Nap1l1 Nucleosome assembly protein 1-like 1 in Mus musculus (entries 1 to 275 of 550)

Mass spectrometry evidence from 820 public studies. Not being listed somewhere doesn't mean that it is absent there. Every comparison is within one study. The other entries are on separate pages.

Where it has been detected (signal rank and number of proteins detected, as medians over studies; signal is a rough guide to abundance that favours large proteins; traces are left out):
* retinal progenitor cells | #53 of 4700 (1 study)
* neocortex | #62 of 5100 (1 study)
* renal proximal tubule cells | #40 of 2000 (1 study)
* C2C12 myoblasts | #40 of 1700 (1 study)
* head | #110 of 5800 (1 study)
* neuroblastoma tumor | #150 of 8200 (2 studies, 120 to 170)
* Ba/F3 cells | #120 of 4900 (3 studies, 110 to 260)
* somites | #160 of 7500 (1 study)
* Neuro-2a cells | #140 of 5200 (4 studies, 120 to 410)
* activated T cells | #98 of 2300 (1 study)
* anterior presomitic mesoderm | #180 of 7500 (1 study)
* Hepa 1-6 cells | #160 of 6100 (2 studies, 160 to 170)
* pancreatic cancer cells | #180 of 7100 (1 study)
* spermatocytes | #180 of 7000 (1 study)
* pluripotent stem cells | #190 of 7000 (1 study)
* blood progenitor cells | #210 of 8300 (1 study)
* IMG microglial cells | #210 of 7700 (2 studies, 170 to 240)
* E0771 cells | #180 of 6000 (1 study)
* embryonic stem cells | #170 of 4900 (25 studies, middle half 130 to 340)
* gastruloids | #180 of 5000 (1 study)
* Renca cells | #76 of 920 (1 study)
* LSK hematopoietic stem and progenitor cells | #99 of 1500 (1 study)
* round spermatids | #200 of 6100 (2 studies, 150 to 240)
* Pfa1 cells | #170 of 4100 (1 study)
* MPC3 cells | #140 of 2500 (1 study)
* Hoxb8 progenitor cells | #190 of 4800 (1 study)
* NIH-3T3 cells | #180 of 4300 (9 studies, middle half 150 to 230)
* lung adenocarcinoma cells | #210 of 5500 (1 study)
* posterior presomitic mesoderm | #250 of 7400 (1 study)
* fetal liver HSPCs | #180 of 3800 (1 study)
* preCFU-E bone marrow progenitors | #200 of 4400 (1 study)
* embryo head | #260 of 7400 (1 study)
* BMA3.1A7 cells | #250 of 5500 (1 study)
* nucleus pulposus | #220 of 4300 (1 study)
* pre-B cells | #190 of 3000 (2 studies, 180 to 190)
* cardiac endothelial cells | #160 of 2100 (1 study)
* calvarial osteoblasts | #240 of 4800 (1 study)
* activated B cells | #310 of 7800 (2 studies, 250 to 360)
* tenocytes | #280 of 6200 (1 study)
* CLU177 cells | #230 of 4100 (1 study)
* pericytes | #250 of 5000 (1 study)
* embryonic cerebral cortex | #280 of 6200 (2 studies, 220 to 340)
* tail tendon | #170 of 2300 (1 study)
* NCU10K cells | #220 of 3600 (1 study)
* LM3 cells | #280 of 5800 (1 study)
* bone marrow pro/pre-B cells | #250 of 4200 (1 study)
* gonadal adipose tissue | #320 of 6400 (1 study)
* BV-2 cells | #320 of 6000 (5 studies, 100 to 860)
* lens fiber cells | #200 of 2300 (1 study)
* preMegE bone marrow progenitors | #270 of 4200 (1 study)
* reticulocytes | #190 of 2000 (1 study)
* C2C12 cells | #330 of 6100 (2 studies, 300 to 360)
* bEnd.3 cells | #310 of 5300 (2 studies, 190 to 430)
* Th17 cells | #240 of 3100 (1 study)
* 3T3-L1 adipocytes | #240 of 3000 (1 study)
* neural stem cells | #270 of 3600 (4 studies, 29 to 740)
* CT26 cells | #210 of 2100 (1 study)
* cortical astrocytes | #160 of 1200 (1 study)
* KPK cells | #280 of 3700 (1 study)
* immortalized bone marrow-derived macrophages | #300 of 4400 (5 studies, 260 to 370)
* small cell lung cancer cells | #350 of 5700 (1 study)
* spinal cord macrophages | #430 of 8400 (1 study)
* primary myoblasts | #330 of 5000 (2 studies, 150 to 520)
* Hoxb8-derived macrophages | #310 of 4300 (1 study)
* cortical neurons (Mus musculus with West Nile virus) | #340 of 4800 (1 study)
* immortalized macrophages | #290 of 3400 (2 studies, 230 to 350)
* Pfa1 embryonic fibroblasts | #220 of 1900 (1 study)
* femur | #400 of 6200 (1 study)
* embryonic fibroblasts | #340 of 4700 (25 studies, middle half 260 to 510)
* GT1-7 cells | #320 of 3700 (1 study)
* intestinal dendritic cells | #130 of 580 (1 study)
* thymus | #470 of 7800 (3 studies, 350 to 600)
* CD8+ T cells | #430 of 6500 (15 studies, middle half 240 to 590)
* macrophages | #390 of 5500 (2 studies, 220 to 560)
* γδT17 cells | #420 of 6100 (1 study)
* liver-recruited macrophages | #360 of 4600 (1 study)
* AML cells | #410 of 5600 (1 study)
* hippocampal neurons | #470 of 7300 (2 studies, 390 to 560)
* cytotoxic T cells | #450 of 6600 (5 studies, 280 to 580)
* T-cell blasts | #360 of 4100 (1 study)
* MIN6 cells | #510 of 8300 (1 study)
* forearm bone | #450 of 6400 (1 study)
* oocytes and preimplantation embryos | #300 of 2600 (1 study)
* gonadal white adipocytes | #500 of 7600 (1 study)
* Th2 cells | #490 of 7200 (2 studies, 320 to 660)
* activated splenocytes | #410 of 5000 (1 study)
* CGR8 cells | #460 of 6000 (1 study)
* spermatogonia | #460 of 5900 (2 studies, 120 to 810)
* J774A.1 cells | #350 of 3200 (2 studies, 180 to 520)
* spleen | #480 of 6100 (13 studies, middle half 350 to 620)
* hematopoietic progenitor cells | #500 of 6600 (1 study)
* primary neurons | #600 of 9200 (1 study)
* bone marrow stromal cells | #180 of 800 (1 study)
* pelvis | #490 of 6100 (1 study)
* neural progenitor cells | #310 of 2400 (3 studies, 230 to 360)
* bone marrow | #420 of 4400 (4 studies, 310 to 520)
* spleen B cells | #490 of 5900 (2 studies, 410 to 570)
* monocytic MDSCs | #280 of 1900 (1 study)
* subcutaneous white adipose tissue | #500 of 6100 (3 studies, 430 to 950)
* lineage-negative bone marrow cells | #410 of 4000 (1 study)
* peripheral nerve | #350 of 2900 (1 study)
* RAW264.7 cells | #400 of 3800 (6 studies, 160 to 1500)
* RAW264.7 cells (Mus musculus with Streptococcus suis) | #350 of 2800 (1 study)
* frontal cortex | #430 of 4200 (3 studies, 350 to 770)
* cardiac outflow tract | #520 of 6200 (1 study)
* pancreatic islets | #500 of 5500 (7 studies, 300 to 1000)
* spinal cord neural stem cells | #490 of 5400 (1 study)
* granulosa cells | #390 of 3200 (1 study)
* fibroblasts | #560 of 6400 (2 studies, 330 to 790)
* muscle stem cells | #550 of 5900 (2 studies, 120 to 970)
* activated CD4+ T cells | #490 of 4600 (2 studies, 330 to 640)
* AML12 cells | #460 of 4100 (3 studies, 220 to 910)
* lymph node T cells | #610 of 7000 (1 study)
* osteoclasts | #430 of 3400 (1 study)
* cortical cultures | #380 of 2700 (2 studies, 220 to 550)
* morula | #370 of 2400 (4 studies, 120 to 730)
* mast cells | #620 of 6600 (1 study)
* skin fibroblasts | #560 of 5400 (1 study)
* MutuDC cells | #620 of 6400 (1 study)
* cortical cultures (Mus musculus with Human alphaherpesvirus 1) | #500 of 4100 (1 study)
* lung tumor-derived cells | #330 of 1800 (1 study)
* spleen T cells | #450 of 3300 (1 study)
* visceral adipose tissue | #630 of 6300 (2 studies, 590 to 670)
* CD4+ T cells | #640 of 6600 (8 studies, middle half 470 to 1500)
* C2C12 myotubes | #490 of 3800 (3 studies, 360 to 500)
* forepaw | #470 of 3500 (1 study)
* bone marrow-derived dendritic cells | #440 of 2900 (2 studies, 250 to 620)
* cortical neurons | #570 of 4900 (9 studies, middle half 380 to 980)
* Y1 cells | #480 of 3400 (1 study)
* astrocytes | #690 of 6800 (2 studies, 380 to 990)
* subcutaneous adipose tissue | #670 of 6200 (2 studies, 580 to 760)
* full-grown oocytes | #480 of 3200 (2 studies, 370 to 590)
* mammary tumor cells | #450 of 2800 (2 studies, 95 to 810)
* blood myeloid cells | #670 of 6000 (1 study)
* marginal zone B cells | #610 of 4900 (1 study)
* hepatocellular carcinoma tumor | #290 of 1100 (1 study)
* rod photoreceptors | #280 of 1100 (1 study)
* splenic marginal zone B cells | #610 of 4900 (1 study)
* blastocyst | #570 of 4200 (5 studies, 390 to 1100)
* muscle satellite cells | #460 of 2700 (1 study)
* pancreas | #740 of 7000 (3 studies, 570 to 880)
* B cells | #700 of 6000 (3 studies, 430 to 1900)
* ML-1 cells | #750 of 7000 (1 study)
* neural retina | #720 of 6200 (2 studies, 690 to 750)
* corpus callosum | #660 of 5100 (2 studies, 640 to 680)
* sciatic nerve | #580 of 3900 (4 studies, 390 to 820)
* back skin | #560 of 3600 (1 study)
* olfactory bulb | #560 of 3600 (3 studies, 360 to 880)
* thoracic aorta | #840 of 7900 (1 study)
* mini-oocytes | #740 of 6000 (1 study)
* glomeruli | #940 of 9700 (1 study)
* bone marrow monocytes | #610 of 4100 (1 study)
* B16-F10 cells | #820 of 7400 (1 study)
* TtT/GF cells | #420 of 2000 (1 study)
* kidney medullary cells | #620 of 4200 (1 study)
* inhibitory forebrain neurons | #590 of 3800 (1 study)
* cultured microglia | #810 of 7000 (1 study)
* epididymal white adipose tissue | #680 of 4800 (5 studies, 390 to 2600)
* spinal cord stem cell cultures | #700 of 4900 (1 study)
* testis | #720 of 5200 (9 studies, middle half 410 to 1200)
* lymph node fibroblastic reticular cells | #530 of 2800 (1 study)
* iKras PDAC cells | #730 of 5100 (1 study)
* calvaria | #680 of 4600 (1 study)
* 2-cell embryo | #450 of 1800 (2 studies, 360 to 540)
* Hoxb8-derived neutrophils | #670 of 3900 (1 study)
* bone marrow-derived macrophages (Mus musculus with Mycobacterium avium) | #490 of 2100 (1 study)
* primary hepatocytes | #750 of 4900 (2 studies, 390 to 1100)
* microglia | #800 of 5600 (8 studies, middle half 730 to 1100)
* cortical GFP-negative cells | #680 of 3900 (2 studies, 590 to 780)
* J774A.1 cells (Mus musculus with Mycobacterium smegmatis) | #230 of 430 (1 study)
* MC3T3 cells | #240 of 480 (1 study)
* bone marrow-derived dendritic cells (Mus musculus with Murine coronavirus) | #550 of 2600 (1 study)
* 8-cell embryo | #480 of 1900 (4 studies, 300 to 940)
* podocytes | #810 of 5500 (2 studies, 660 to 960)
* retina | #610 of 3000 (16 studies, middle half 410 to 820)
* bone marrow neutrophils | #700 of 4000 (3 studies, 210 to 1600)
* RIL-175 cells | #480 of 1900 (1 study)
* bone marrow-derived macrophages | #670 of 3600 (13 studies, middle half 480 to 940)
* intestine | #1000 of 7800 (2 studies, 450 to 1500)
* intestinal organoids | #770 of 4600 (3 studies, 700 to 810)
* seminal vesicle | #270 of 560 (1 study)
* MII oocytes | #700 of 3800 (4 studies, 420 to 1200)
* large intestine | #980 of 7300 (1 study)
* lung | #820 of 5000 (22 studies, middle half 600 to 1100)
* 4-cell embryo | #480 of 1700 (4 studies, 340 to 930)
* late 2-cell embryo | #840 of 5200 (2 studies, 660 to 1000)
* embryo | #870 of 5400 (2 studies, 180 to 1600)
* 1-cell embryo | #540 of 2000 (2 studies, 400 to 680)
* cortical thymic epithelial cells | #660 of 2900 (1 study)
* striatum | #830 of 4700 (11 studies, middle half 780 to 970)
* peritoneal macrophages | #1000 of 6800 (1 study)
* cerebral cortex | #830 of 4500 (15 studies, middle half 730 to 1100)
* small intestine | #950 of 6000 (2 studies, 800 to 1100)
* brain endothelial cells | #810 of 4300 (5 studies, 580 to 1900)
* cortex | #720 of 3400 (4 studies, 570 to 1600)
* prefrontal cortex | #940 of 5600 (4 studies, 450 to 3500)
* brainstem | #900 of 5000 (2 studies, 590 to 1200)
* pulmonary artery smooth muscle cells | #600 of 2200 (1 study)
* pancreatic cancer organoids | #920 of 5100 (1 study)
* kidney abscess (Mus musculus with Staphylococcus aureus) | #600 of 2100 (1 study)
* brain | #870 of 4400 (45 studies, middle half 540 to 1200)
* lung fibroblasts | #1100 of 7100 (1 study)
* hippocampal CA pyramidal cell layer | #830 of 3800 (1 study)
* alveolar macrophages | #860 of 4000 (1 study)
* dentate gyrus granule cell layer | #830 of 3700 (1 study)
* cochlea | #490 of 1300 (1 study)
* nucleus accumbens | #560 of 1700 (4 studies, 330 to 1100)
* B16 cells | #1000 of 5600 (1 study)
* bone marrow inflammatory monocytes | #1100 of 6700 (1 study)
* stomach | #1200 of 7700 (3 studies, 1100 to 1800)
* aorta | #730 of 2800 (6 studies, 320 to 1300)
* suprachiasmatic nucleus | #540 of 1500 (1 study)
* ventral mesencephalon | #540 of 1500 (1 study)
* ovary | #1200 of 6900 (2 studies, 460 to 1900)
* caudate putamen | #540 of 1500 (1 study)
* mIMCD-3 cells | #1000 of 5100 (2 studies, 570 to 1500)
* pancreatic epithelial cells | #1100 of 5400 (1 study)
* late 1-cell embryo | #1000 of 5200 (2 studies, 820 to 1300)
* cortico-hippocampal neurons | #910 of 3800 (1 study)
* hippocampus | #970 of 4200 (42 studies, middle half 710 to 1300)
* reprogrammed hepatocytes | #940 of 3800 (1 study)
* LLC cells | #1100 of 5500 (1 study)
* abscess interface (Mus musculus with Staphylococcus aureus) | #730 of 2200 (1 study)
* medial forebrain bundle | #600 of 1500 (1 study)
* hypothalamus | #990 of 3900 (9 studies, middle half 940 to 1500)
* T cells | #1100 of 5100 (4 studies, 190 to 1900)
* kidney (Mus musculus with Mouse kidney parvovirus) | #730 of 2100 (1 study)
* lung tumor | #1100 of 5000 (2 studies, 330 to 1900)
* skin | #830 of 2600 (4 studies, 500 to 1100)
* preosteoclasts | #1200 of 5600 (1 study)
* splenic CD4+ T cells | #680 of 1700 (1 study)
* oocytes | #740 of 2000 (7 studies, 280 to 2000)
* metaphase II oocytes | #680 of 1600 (1 study)
* colon | #970 of 3300 (10 studies, middle half 780 to 1100)
* natural killer cells | #1200 of 4600 (1 study)
* midbrain | #1200 of 5100 (1 study)
* synovial fluid | #760 of 2000 (1 study)
* KP-1 cells | #1000 of 3600 (1 study)
* aortic root | #860 of 2400 (1 study)
* superior mesenteric artery | #860 of 2400 (1 study)
* spinal cord | #1000 of 3300 (5 studies, 640 to 1600)
* cone photoreceptors | #600 of 1100 (1 study)
* lung neutrophils | #1100 of 4000 (2 studies, 810 to 1500)
* sublingual gland | #1100 of 3900 (1 study)
* germinal vesicle oocytes | #1100 of 3800 (2 studies, 1000 to 1200)
* cerebellum | #1100 of 3600 (9 studies, middle half 810 to 1400)
* medial prefrontal cortex | #900 of 2400 (1 study)
* cecal contents (microbial community with Mus musculus) | #780 of 1800 (1 study)
* motor cortex | #850 of 2100 (1 study)
* submandibular gland | #1200 of 3900 (1 study)
* thalamus | #1400 of 5200 (2 studies, 580 to 2100)
* hippocampal slice culture | #800 of 1800 (1 study)
* forebrain excitatory neurons | #1300 of 4700 (1 study)
* naive CD8+ T cells | #1300 of 4700 (2 studies, 710 to 1900)
* glomerulus | #1400 of 5100 (4 studies, 650 to 3000)
* peritoneal exudate cells | #1400 of 4700 (1 study)
* naive CD4+ T cells | #1200 of 3800 (2 studies, 950 to 1500)
* mixed forebrain culture | #1100 of 3300 (1 study)
* dentate gyrus | #1400 of 4700 (1 study)
* leukemia stem cells | #1600 of 6100 (2 studies, 860 to 2300)
* jejunum | #1500 of 5400 (3 studies, 1400 to 3500)
* brown adipose tissue | #1400 of 4500 (10 studies, middle half 1100 to 1600)
* hematopoietic stem cells | #790 of 1500 (3 studies, 220 to 2000)
* skeletal muscle | #1200 of 3700 (10 studies, middle half 970 to 1500)
* liver endothelial cells | #1300 of 4100 (1 study)
* mesangial cells | #1200 of 3500 (1 study)
* lacrimal gland | #800 of 1500 (1 study)
* right ventricle | #1500 of 4900 (3 studies, 1400 to 1800)
* colon crypt stem cells | #860 of 1600 (1 study)
* soleus muscle | #1400 of 4500 (6 studies, 920 to 2700)
* MEF cells | #1600 of 5100 (1 study)
* trachea | #780 of 1300 (1 study)
* cancer-associated fibroblasts | #1600 of 5500 (1 study)
* kidney | #1500 of 4600 (23 studies, middle half 1200 to 2000)
* kidney cortex | #920 of 1700 (2 studies, 880 to 960)